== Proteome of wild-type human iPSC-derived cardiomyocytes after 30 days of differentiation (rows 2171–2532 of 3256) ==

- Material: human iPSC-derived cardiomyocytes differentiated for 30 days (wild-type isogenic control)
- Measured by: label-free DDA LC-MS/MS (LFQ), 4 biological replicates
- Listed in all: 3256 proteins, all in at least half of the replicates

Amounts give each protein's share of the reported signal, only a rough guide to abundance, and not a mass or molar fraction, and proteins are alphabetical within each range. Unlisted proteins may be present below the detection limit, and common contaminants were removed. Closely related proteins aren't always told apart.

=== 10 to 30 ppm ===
symbol	protein
AAK1	AP2-associated protein kinase 1
AASDHPPT	L-aminoadipate-semialdehyde dehydrogenase-phosphopantetheinyl transferase
ABCC1	Multidrug resistance-associated protein 1
ABHD11	sn-1-specific diacylglycerol lipase ABHD11
AGPAT1	1-acyl-sn-glycerol-3-phosphate acyltransferase alpha
AHSA1	Activator of 90 kDa heat shock protein ATPase homolog 1
ALDH5A1	Succinate-semialdehyde dehydrogenase, mitochondrial
AMT	Aminomethyltransferase, mitochondrial
ANTXR2	Anthrax toxin receptor 2
AP1G1	AP-1 complex subunit gamma-1
AP3M1	AP-3 complex subunit mu-1
APRT	Adenine phosphoribosyltransferase
ARFGAP1	ADP-ribosylation factor GTPase-activating protein 1
ARID1B	AT-rich interactive domain-containing protein 1B
ARID3A	AT-rich interactive domain-containing protein 3A
ARL6IP1	ADP-ribosylation factor-like protein 6-interacting protein 1
ARMC1	Armadillo repeat-containing protein 1
ARMC10	Armadillo repeat-containing protein 10
ARSA	Arylsulfatase A
ARSB	Arylsulfatase B
ATAD3B	ATPase family AAA domain-containing protein 3B
ATL2	Atlastin-2
ATP11A	Phospholipid-transporting ATPase IH
ATP13A1	Endoplasmic reticulum transmembrane helix translocase
ATP1A3	Sodium/potassium-transporting ATPase subunit alpha-3
ATP6AP1	V-type proton ATPase subunit S1
ATP6V1H	V-type proton ATPase subunit H
ATRX	Transcriptional regulator ATRX
B2M	Beta-2-microglobulin
BRD4	Bromodomain-containing protein 4
BRI3BP	BRI3-binding protein
BUD31	Protein BUD31 homolog
C1orf198	Uncharacterized protein C1orf198
CARHSP1	Calcium-regulated heat-stable protein 1
CARS1	Cysteine--tRNA ligase, cytoplasmic
CASK	Peripheral plasma membrane protein CASK
CBR4	3-oxoacyl-[acyl-carrier-protein] reductase
CCDC8	Coiled-coil domain-containing protein 8
CCDC90B	Coiled-coil domain-containing protein 90B, mitochondrial
CD44	CD44 antigen
CDC42EP3	Cdc42 effector protein 3
CDC73	Parafibromin
CHORDC1	Cysteine and histidine-rich domain-containing protein 1
CLCC1	Chloride channel CLIC-like protein 1
CLPTM1L	Lipid scramblase CLPTM1L
CLYBL	Citramalyl-CoA lyase, mitochondrial
CMTR1	Cap-specific mRNA (nucleoside-2'-O-)-methyltransferase 1
CNN2	Calponin-2
CNOT1	CCR4-NOT transcription complex subunit 1
COL4A1	Collagen alpha-1(IV) chain
COL5A2	Collagen alpha-2(V) chain
COPG2	Coatomer subunit gamma-2
COQ8B	Atypical kinase COQ8B, mitochondrial
COTL1	Coactosin-like protein
CPD	Carboxypeptidase D
CPNE1	Copine-1
CPT1A	Carnitine O-palmitoyltransferase 1, liver isoform
CTPS1	CTP synthase 1
CTR9	RNA polymerase-associated protein CTR9 homolog
CUL4B	Cullin-4B
CUL5	Cullin-5
CYFIP2	Cytoplasmic FMR1-interacting protein 2
DCBLD2	Discoidin, CUB and LCCL domain-containing protein 2
DDAH2	Putative hydrolase DDAH2
DDX24	ATP-dependent RNA helicase DDX24
DDX47	Probable ATP-dependent RNA helicase DDX47
DERL1	Derlin-1
DHCR24	Delta(24)-sterol reductase
DHODH	Dihydroorotate dehydrogenase (quinone), mitochondrial
DHRS7	Dehydrogenase/reductase SDR family member 7
DNAJC3	DnaJ homolog subfamily C member 3
DNAJC8	DnaJ homolog subfamily C member 8
DOCK7	Dedicator of cytokinesis protein 7
DPF2	Zinc finger protein ubi-d4
DPF3	Zinc finger protein DPF3
DPM1	Dolichol-phosphate mannosyltransferase subunit 1
DPP3	Dipeptidyl peptidase 3
DST	Dystonin
DYNLT1	Dynein light chain Tctex-type 1
EIF2A	Eukaryotic translation initiation factor 2A
EMC10	ER membrane protein complex subunit 10
EPDR1	Mammalian ependymin-related protein 1
EPN1	Epsin-1
ERMP1	Endoplasmic reticulum metallopeptidase 1
ESYT2	Extended synaptotagmin-2
EXOC6B	Exocyst complex component 6B
EXOSC3	Exosome complex component RRP40
EXOSC6	Exosome complex component MTR3
EXOSC8	Exosome complex component RRP43
EXOSC9	Exosome complex component RRP45
FADS2	Acyl-CoA 6-desaturase
FBN2	Fibrillin-2
FMR1	Fragile X messenger ribonucleoprotein 1
FOXK1	Forkhead box protein K1
FYTTD1	UAP56-interacting factor
FZD1	Frizzled-1
GBP1	Guanylate-binding protein 1
GGCT	Gamma-glutamylcyclotransferase
GNL2	Nucleolar GTP-binding protein 2
GOLGA3	Golgin subfamily A member 3
GOLT1B	Vesicle transport protein GOT1B
GPR89B/GPR89A	Golgi pH regulator B
GPT2	Alanine aminotransferase 2
GTF2F2	General transcription factor IIF subunit 2
GUF1	Translation factor GUF1, mitochondrial
HMGN5	High mobility group nucleosome-binding domain-containing protein 5
IFI16	Gamma-interferon-inducible protein 16
INPP5A	Inositol polyphosphate-5-phosphatase A
INTS1	Integrator complex subunit 1
IRF2BP2	Interferon regulatory factor 2-binding protein 2
ITGA1	Integrin alpha-1
ITGA9	Integrin alpha-9
ITGB5	Integrin beta-5
ITPA	Inosine triphosphate pyrophosphatase
ITPRIP	Inositol 1,4,5-trisphosphate receptor-interacting protein
ITSN1	Intersectin-1
JPH1	Junctophilin-1
JPT2	Jupiter microtubule associated homolog 2
KCTD12	BTB/POZ domain-containing protein KCTD12
KIF13A	Kinesin-like protein KIF13A
KPNA1	Importin subunit alpha-5
LAMTOR4	Ragulator complex protein LAMTOR4
LEMD3	Inner nuclear membrane protein Man1
LEO1	RNA polymerase-associated protein LEO1
LLGL1	Lethal(2) giant larvae protein homolog 1
LPCAT4	Lysophospholipid acyltransferase LPCAT4
LRRFIP2	Leucine-rich repeat flightless-interacting protein 2
LSM3	U6 snRNA-associated Sm-like protein LSm3
LYPLA2	Acyl-protein thioesterase 2
MAGT1	Dolichyl-diphosphooligosaccharide--protein glycosyltransferase subunit MAGT1
MAK16	Protein MAK16 homolog
MAN2B1	Lysosomal alpha-mannosidase
MAOB	Amine oxidase [flavin-containing] B
MB	Myoglobin
MDC1	Mediator of DNA damage checkpoint protein 1
MED23	Mediator of RNA polymerase II transcription subunit 23
MEIS2	Homeobox protein Meis2
MMAB	Corrinoid adenosyltransferase MMAB
MMP15	Matrix metalloproteinase-15
MPRIP	Myosin phosphatase Rho-interacting protein
MRC2	C-type mannose receptor 2
MRPL3	Large ribosomal subunit protein uL3m
MRPL42	Large ribosomal subunit protein mL42
MRPL53	Large ribosomal subunit protein mL53
MRPL58	Large ribosomal subunit protein mL62
MRPS11	Small ribosomal subunit protein uS11m
MSMO1	Methylsterol monooxygenase 1
MTA3	Metastasis-associated protein MTA3
MTAP	S-methyl-5'-thioadenosine phosphorylase
MTFR1L	Mitochondrial fission regulator 1-like
MTIF2	Translation initiation factor IF-2, mitochondrial
MTOR	Serine/threonine-protein kinase mTOR
MYG1	MYG1 exonuclease
NDRG3	Protein NDRG3
NELFA	Negative elongation factor A
NELFB	Negative elongation factor B
NFIB	Nuclear factor 1 B-type
NIP7	60S ribosome subunit biogenesis protein NIP7 homolog
NIT1	Deaminated glutathione amidase
NME3	Nucleoside diphosphate kinase 3
NOC2L	Nucleolar complex protein 2 homolog
NOC3L	Nucleolar complex protein 3 homolog
NOC4L	Nucleolar complex protein 4 homolog
NOL6	Nucleolar protein 6
NOP14	Nucleolar protein 14
NOP53	Ribosome biogenesis protein NOP53
NPM3	Nucleoplasmin-3
NRAS	GTPase NRas
NT5DC2	5'-nucleotidase domain-containing protein 2
NUP153	Nuclear pore complex protein Nup153
NUP188	Nucleoporin NUP188
NUP37	Nucleoporin Nup37
NUP88	Nuclear pore complex protein Nup88
NXN	Nucleoredoxin
OPA3	Optic atrophy 3 protein
OSBP	Oxysterol-binding protein 1
PAK2	Serine/threonine-protein kinase PAK 2
PAM16	Mitochondrial import inner membrane translocase subunit TIM16
PARS2	Probable proline--tRNA ligase, mitochondrial
PAWR	PRKC apoptosis WT1 regulator protein
PBRM1	Protein polybromo-1
PDCD6	Programmed cell death protein 6
PDK2	[Pyruvate dehydrogenase (acetyl-transferring)] kinase isozyme 2, mitochondrial
PDPR	Pyruvate dehydrogenase phosphatase regulatory subunit, mitochondrial
PDS5A	Sister chromatid cohesion protein PDS5 homolog A
PGLS	6-phosphogluconolactonase
PGP	Glycerol-3-phosphate phosphatase
PHF6	PHD finger protein 6
PHLDB2	Pleckstrin homology-like domain family B member 2
PIGT	GPI-anchor transamidase component PIGT
PIGU	GPI-anchor transamidase component PIGU
PIN1	Peptidyl-prolyl cis-trans isomerase NIMA-interacting 1
PIP4P2	Type 2 phosphatidylinositol 4,5-bisphosphate 4-phosphatase
PITPNA	Phosphatidylinositol transfer protein alpha isoform
PLGRKT	Plasminogen receptor (KT)
PLS3	Plastin-3
PLXNA1	Plexin-A1
POLR1C	DNA-directed RNA polymerases I and III subunit RPAC1
PPIH	Peptidyl-prolyl cis-trans isomerase H
PPL	Periplakin
PPOX	Protoporphyrinogen oxidase
PPP1CC	Serine/threonine-protein phosphatase PP1-gamma catalytic subunit
PPP1R18	Phostensin
PPP4C	Serine/threonine-protein phosphatase 4 catalytic subunit
PPP4R2	Serine/threonine-protein phosphatase 4 regulatory subunit 2
PPP4R3A	Serine/threonine-protein phosphatase 4 regulatory subunit 3A
PRAF2	PRA1 family protein 2
PRCC	Proline-rich protein PRCC
PREP	Prolyl endopeptidase
PRKAB1	5'-AMP-activated protein kinase subunit beta-1
PRKAB2	5'-AMP-activated protein kinase subunit beta-2
PRKAG1	5'-AMP-activated protein kinase subunit gamma-1
PRKAG2	5'-AMP-activated protein kinase subunit gamma-2
PRKAR2B	cAMP-dependent protein kinase type II-beta regulatory subunit
PRPF38A	Pre-mRNA-splicing factor 38A
PRRC1	Protein PRRC1
PRRC2A	Protein PRRC2A
PTBP3	Polypyrimidine tract-binding protein 3
PTGFRN	Prostaglandin F2 receptor negative regulator
PTPRF	Receptor-type tyrosine-protein phosphatase F
PURA	Transcriptional activator protein Pur-alpha
PXDN	Peroxidasin homolog
PYM1	Partner of Y14 and mago
RAB23	Ras-related protein Rab-23
RAP1GDS1	Rap1 GTPase-GDP dissociation stimulator 1
RAP2C	Ras-related protein Rap-2c
RAVER1	Ribonucleoprotein PTB-binding 1
RBM28	RNA-binding protein 28
RBM7	RNA-binding protein 7
RCC2	Protein RCC2
REXO2	Oligoribonuclease, mitochondrial
RHOT1	Mitochondrial Rho GTPase 1
RIC8A	Chaperone Ric-8A
RIOX1	Ribosomal oxygenase 1
RMDN3	Regulator of microtubule dynamics protein 3
RNF2	E3 ubiquitin-protein ligase RING2
RNF20	E3 ubiquitin-protein ligase BRE1A
RNF40	E3 ubiquitin-protein ligase BRE1B
RPA3	Replication protein A 14 kDa subunit
RPP30	Ribonuclease P protein subunit p30
RRAGC/RRAGD	Ras-related GTP-binding protein C
RRM1	Ribonucleoside-diphosphate reductase large subunit
RRP9	U3 small nucleolar RNA-interacting protein 2
RTCA	RNA 3'-terminal phosphate cyclase
SAMHD1	Deoxynucleoside triphosphate triphosphohydrolase SAMHD1
SCAF8	SR-related and CTD-associated factor 8
SCEL	Sciellin
SCO2	Protein SCO2 homolog, mitochondrial
SEC62	Translocation protein SEC62
SESN2	Sestrin-2
SF3B5	Splicing factor 3B subunit 5
SFXN3	Sideroflexin-3
SIN3A	Paired amphipathic helix protein Sin3a
SIPA1L2	Signal-induced proliferation-associated 1-like protein 2
SIRT3	NAD-dependent protein deacetylase sirtuin-3, mitochondrial
SLC12A7	Solute carrier family 12 member 7
SLC25A46	Mitochondrial outer membrane protein SLC25A46
SLC2A3/SLC2A14	Solute carrier family 2, facilitated glucose transporter member 3
SLC39A10	Zinc transporter ZIP10
SLC7A6	Y+L amino acid transporter 2
SLK	STE20-like serine/threonine-protein kinase
SMNDC1	Survival of motor neuron-related-splicing factor 30
SNX6	Sorting nexin-6
SORBS1	Sorbin and SH3 domain-containing protein 1
SORD	Sorbitol dehydrogenase
SPAG9	C-Jun-amino-terminal kinase-interacting protein 4
SPHKAP	A-kinase anchor protein SPHKAP
SQLE	Squalene monooxygenase
SQSTM1	Sequestosome-1
SRC	Proto-oncogene tyrosine-protein kinase Src
SREK1	Splicing regulatory glutamine/lysine-rich protein 1
STIM1	Stromal interaction molecule 1
STX5	Syntaxin-5
STX8	Syntaxin-8
STXBP2	Syntaxin-binding protein 2
STXBP3	Syntaxin-binding protein 3
SUN2	SUN domain-containing protein 2
SUPV3L1	ATP-dependent RNA helicase SUPV3L1, mitochondrial
SYNM	Synemin
TACC2	Transforming acidic coiled-coil-containing protein 2
TAX1BP3	Tax1-binding protein 3
TBX20	T-box transcription factor TBX20
TGFB2	Transforming growth factor beta-2 proprotein
THOC1	THO complex subunit 1
THOC5	THO complex subunit 5
THOP1	Thimet oligopeptidase
THYN1	Thymocyte nuclear protein 1
TIMM17B	Mitochondrial import inner membrane translocase subunit Tim17-B
TIPRL	TIP41-like protein
TM7SF2	Delta(14)-sterol reductase TM7SF2
TMED4	Transmembrane emp24 domain-containing protein 4
TMEM126A	Transmembrane protein 126A
TMEM41B	Transmembrane protein 41B
TMX4	Thioredoxin-related transmembrane protein 4
TNNI3	Troponin I, cardiac muscle
TOMM5	Mitochondrial import receptor subunit TOM5 homolog
TPM2	Tropomyosin beta chain
TRIM54	Tripartite motif-containing protein 54
TRIR	Telomerase RNA component interacting RNase
TRMT6	tRNA (adenine(58)-N(1))-methyltransferase non-catalytic subunit TRM6
TSG101	Tumor susceptibility gene 101 protein
TUBG1/TUBG2	Tubulin gamma-1 chain
TXN	Thioredoxin
UBLCP1	Ubiquitin-like domain-containing CTD phosphatase 1
UBQLN4	Ubiquilin-4
UFD1	Ubiquitin recognition factor in ER-associated degradation protein 1
UFSP2	Ufm1-specific protease 2
UQCC1	Ubiquinol-cytochrome c reductase complex assembly factor 1
USP9X	Ubiquitin carboxyl-terminal hydrolase 9X
UTP14A	U3 small nucleolar RNA-associated protein 14 homolog A
VCAM1	Vascular cell adhesion protein 1
VEZT	Vezatin
VMP1	Vacuole membrane protein 1
VPS28	Vacuolar protein sorting-associated protein 28 homolog
WASHC2A	WASH complex subunit 2A
WDR33	pre-mRNA 3' end processing protein WDR33
WDR43	WD repeat-containing protein 43
WLS	Protein wntless homolog
WNK1	Serine/threonine-protein kinase WNK1
WTAP	Pre-mRNA-splicing regulator WTAP
XAB2	Pre-mRNA-splicing factor SYF1
XPO5	Exportin-5
XPO7	Exportin-7
XPR1	Solute carrier family 53 member 1
XXYLT1	Xyloside xylosyltransferase 1
YIPF3	Protein YIPF3
YKT6	Synaptobrevin homolog YKT6
ZC3H14	Zinc finger CCCH domain-containing protein 14
ZNF185	Zinc finger protein 185
ZNF638	Zinc finger protein 638

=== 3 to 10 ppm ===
gene_name	protein
ADAM10	Disintegrin and metalloproteinase domain-containing protein 10
ATXN2	Ataxin-2
BCKDHB	2-oxoisovalerate dehydrogenase subunit beta, mitochondrial
COL5A1	Collagen alpha-1(V) chain
COPS7B	COP9 signalosome complex subunit 7b
CSPG4	Chondroitin sulfate proteoglycan 4
DFFA	DNA fragmentation factor subunit alpha
EIF2B2	Translation initiation factor eIF2B subunit beta
EPS15	Epidermal growth factor receptor substrate 15
ERGIC2	Endoplasmic reticulum-Golgi intermediate compartment protein 2
FAM136A	Protein FAM136A
FNTA	Protein farnesyltransferase/geranylgeranyltransferase type-1 subunit alpha
GALNS	N-acetylgalactosamine-6-sulfatase
GTF3C2	General transcription factor 3C polypeptide 2
HGS	Hepatocyte growth factor-regulated tyrosine kinase substrate
MANBA	Beta-mannosidase
MRPL30	Large ribosomal subunit protein uL30m
NADK2	NAD kinase 2, mitochondrial
NOL11	Nucleolar protein 11
NOL9	Polynucleotide 5'-hydroxyl-kinase NOL9
NUP50	Nuclear pore complex protein Nup50
PANX1	Pannexin-1
RELA	Transcription factor p65
ROR2	Tyrosine-protein kinase transmembrane receptor ROR2
SCRN1	Secernin-1
SCYL2	SCY1-like protein 2
SLC12A2	Solute carrier family 12 member 2
SNTB2	Beta-2-syntrophin
SPATS2L	SPATS2-like protein
SRM	Spermidine synthase
TMEM11	Transmembrane protein 11, mitochondrial
TSNAX	Translin-associated protein X